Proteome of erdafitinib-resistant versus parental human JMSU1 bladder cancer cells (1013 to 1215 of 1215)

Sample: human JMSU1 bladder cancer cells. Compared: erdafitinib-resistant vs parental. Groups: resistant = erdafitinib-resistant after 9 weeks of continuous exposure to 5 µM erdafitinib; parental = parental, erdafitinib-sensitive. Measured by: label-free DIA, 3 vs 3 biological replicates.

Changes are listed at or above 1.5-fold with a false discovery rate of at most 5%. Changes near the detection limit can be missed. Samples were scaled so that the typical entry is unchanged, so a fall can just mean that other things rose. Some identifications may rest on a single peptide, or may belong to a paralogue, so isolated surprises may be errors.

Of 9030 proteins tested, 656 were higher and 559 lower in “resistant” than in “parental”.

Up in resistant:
gene,protein id,fold
STBD1,O95210,1.6×
IER5,Q5VY09,1.6×
ME2,P23368,1.6×
COX6B1,P14854,1.6×
FOXD2,O60548,1.6×
SH3BP4,Q9P0V3,1.6×
NRIP1,P48552,1.6×
PPRC1,Q5VV67,1.6×
ANLN,Q9NQW6,1.6×
ZFP36L1,Q07352,1.6×
SNX3,O60493,1.6×
RNF4,P78317,1.6×
PRKAR2B,P31323,1.6×
MT-ATP6,P00846,1.6×
SATB1,Q01826,1.6×
ABCA2,Q9BZC7,1.6×
FHIT,P49789,1.6×
NADSYN1,Q6IA69,1.6×
ENTR1,Q96C92,1.6×
MYC,P01106,1.6×
SURF6,O75683,1.6×
STK38L,Q9Y2H1,1.6×
PTX3,P26022,1.6×
NDUFAF2,Q8N183,1.6×
FBXO17,Q96EF6,1.6×
FAM200C,Q8IZ13,1.6×
DCUN1D3,Q8IWE4,1.6×
PRRC2B,Q5JSZ5,1.6×
HEBP2,Q9Y5Z4,1.6×
TRIM26,Q12899,1.6×
JOSD1,Q15040,1.6×
MACROD1,Q9BQ69,1.6×
KLF16,Q9BXK1,1.6×
TRAPPC14,Q8WVR3,1.6×
GBP2,P32456,1.6×
MARS2,Q96GW9,1.6×
CKS1B,P61024,1.6×
KDSR,Q06136,1.6×
CTU1,Q7Z7A3,1.6×
RASA3,Q14644,1.6×
ATP5PF,P18859,1.6×
SERPINB7,O75635,1.6×
LAMA4,Q16363,1.6×
TOMM40L,Q969M1,1.6×
ZEB1,P37275,1.6×
YRDC,Q86U90,1.6×
MAGEA3,P43357,1.6×
UBE2S,Q16763,1.6×
CEP170B,Q9Y4F5,1.6×
NECAP1,Q8NC96,1.6×
PHACTR2,O75167,1.6×
POLR3G,O15318,1.6×
ELAVL2,Q12926,1.6×
GDI1,P31150,1.6×
REEP3,Q6NUK4,1.6×
HLA-C,P10321,1.6×
FBXO9,Q9UK97,1.6×
USP22,Q9UPT9,1.6×
NRGN,Q92686,1.6×
CASD1,Q96PB1,1.6×
TTC7B,Q86TV6,1.6×
CMAS,Q8NFW8,1.6×
ARHGAP18,Q8N392,1.6×
RALGAPA2,Q2PPJ7,1.6×
RALA,P11233,1.6×
GNB5,O14775,1.6×
FUT4,P22083,1.6×
HSP90AA2P,Q14568,1.6×
RPL30,P62888,1.6×
CHDH,Q8NE62,1.6×
EIF4H,Q15056,1.6×
CDK17,Q00537,1.6×
TMEM65,Q6PI78,1.6×
PDE4DIP,Q5VU43,1.6×
ZNF516,Q92618,1.6×
C2CD2,Q9Y426,1.6×
PARVA,Q9NVD7,1.6×
ELL,P55199,1.5×
FKBPL,Q9UIM3,1.5×
TNKS,O95271,1.5×
DNLZ,Q5SXM8,1.5×
ADARB1,P78563,1.5×
GALNT1,Q10472,1.5×
GNL3L,Q9NVN8,1.5×
ZC3H3,Q8IXZ2,1.5×
YAE1,Q9NRH1,1.5×
PITX2,Q99697,1.5×
NHSL1,Q5SYE7,1.5×
DBF4,Q9UBU7,1.5×
CTSB,P07858,1.5×
C2CD2L,O14523,1.5×
PYGB,P11216,1.5×
STOML2,Q9UJZ1,1.5×
ZNF444,Q8N0Y2,1.5×
MARK3,P27448,1.5×
TRIM14,Q14142,1.5×
CRYBG1,Q9Y4K1,1.5×
ZNFX1,Q9P2E3,1.5×
PYROXD1,Q8WU10,1.5×
FIS1,Q9Y3D6,1.5×
CKAP2L,Q8IYA6,1.5×
TRIM56,Q9BRZ2,1.5×
IRF9,Q00978,1.5×
PARD6B,Q9BYG5,1.5×
DHRS7,Q9Y394,1.5×
PPM1L,Q5SGD2,1.5×
S100A11,P31949,1.5×
DTD1,Q8TEA8,1.5×
SLC38A5,Q8WUX1,1.5×
BAG1,Q99933,1.5×
FUT8,Q9BYC5,1.5×
ASNS,P08243,1.5×
HCFC2,Q9Y5Z7,1.5×
SNAPC3,Q92966,1.5×
NPHP3,Q7Z494,1.5×
SLC25A39,Q9BZJ4,1.5×
MTRF1L,Q9UGC7,1.5×
PRNP,P04156,1.5×
MGAT1,P26572,1.5×
ACADSB,P45954,1.5×
KRIT1,O00522,1.5×
JAG2,Q9Y219,1.5×
FAM83G,A6ND36,1.5×
FAM83D,Q9H4H8,1.5×
GPAM,Q9HCL2,1.5×
NDUFB9,Q9Y6M9,1.5×
CAST,P20810,1.5×
FBXO3,Q9UK99,1.5×
BCL9L,Q86UU0,1.5×
AKR7A3,O95154,1.5×
PCLAF,Q15004,1.5×
PIAS2,O75928,1.5×
DHDDS,Q86SQ9,1.5×
CRELD2,Q6UXH1,1.5×

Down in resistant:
gene name,accession,fold
RCC1,P18754,1.5×
ADAMTS12,P58397,1.5×
DAGLB,Q8NCG7,1.5×
MTHFD2,P13995,1.5×
NDRG3,Q9UGV2,1.5×
SV2A,Q7L0J3,1.5×
TNS3,Q68CZ2,1.5×
CCDC102A,Q96A19,1.5×
PPP1R21,Q6ZMI0,1.5×
LRRC8D,Q7L1W4,1.5×
SERINC3,Q13530,1.5×
PAOX,Q6QHF9,1.5×
PCBP2,Q15366,1.5×
LRP6,O75581,1.5×
CBX4,O00257,1.5×
PCYOX1,Q9UHG3,1.5×
DYRK2,Q92630,1.5×
QPCTL,Q9NXS2,1.5×
MFGE8,Q08431,1.5×
FADS1,O60427,1.5×
DHCR24,Q15392,1.5×
HERC4,Q5GLZ8,1.5×
IVNS1ABP,Q9Y6Y0,1.5×
PSAT1,Q9Y617,1.5×
STXBP6,Q8NFX7,1.5×
BRMS1L,Q5PSV4,1.5×
PHGDH,O43175,1.5×
TIMM50,Q3ZCQ8,1.5×
FMNL1,O95466,1.5×
ECE1,P42892,1.5×
FAT1,Q14517,1.5×
PACC1,Q9H813,1.5×
RCN3,Q96D15,1.5×
SORD,Q00796,1.5×
PKP4,Q99569,1.5×
RPE,Q96AT9,1.5×
FPGT,O14772,1.5×
PYCR2,Q96C36,1.5×
EHD2,Q9NZN4,1.5×
CTNNB1,P35222,1.5×
SCRN2,Q96FV2,1.5×
COX19,Q49B96,1.5×
HMCES,Q96FZ2,1.5×
CGREF1,Q99674,1.5×
AMOT,Q4VCS5,1.5×
IMPDH2,P12268,1.5×
HOXA9,P31269,1.5×
C3orf33,Q6P1S2,1.5×
INSR,P06213,1.5×
TAF13,Q15543,1.5×
NUSAP1,Q9BXS6,1.5×
APBB1IP,Q7Z5R6,1.5×
PEF1,Q9UBV8,1.5×
AKT3,Q9Y243,1.5×
SPTAN1,Q13813,1.5×
PKP3,Q9Y446,1.5×
CAP2,P40123,1.5×
CEP76,Q8TAP6,1.5×
NUP210,Q8TEM1,1.5×
ETHE1,O95571,1.5×
TRERF1,Q96PN7,1.5×
RFLNB,Q8N5W9,1.5×
ACSF2,Q96CM8,1.5×
LPAR1,Q92633,1.5×
STAP2,Q9UGK3,1.5×
ABRAXAS1,Q6UWZ7,1.5×
RPAP1,Q9BWH6,1.5×
PTPN14,Q15678,1.5×
UCHL5,Q9Y5K5,1.5×